== rif1 Telomere-associated protein RIF1 isoform X2, Danio rerio ==

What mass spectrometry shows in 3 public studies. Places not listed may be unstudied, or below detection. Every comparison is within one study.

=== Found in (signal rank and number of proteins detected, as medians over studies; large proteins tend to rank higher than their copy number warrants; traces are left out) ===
• embryo | rank 730 of 3800 (1 study)
• PAC2 cells | rank 3000 of 6400 (1 study)
• larval trunk | rank 3400 of 5700 (1 study)

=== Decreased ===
• day 14 (stationary phase) vs day 8 (exponential phase) — zebrafish PAC2 embryonic cell line cultured cells — 1.7× (n=4)
• day 28 (late stationary phase) vs day 4 (early exponential phase) — zebrafish PAC2 embryonic cell line cultured cells — 2.7× (n=3)
• day 18 (early stationary phase) vs day 7 (mid-exponential phase) — zebrafish PAC2 embryonic cell line cultured cells — 2× (n=3)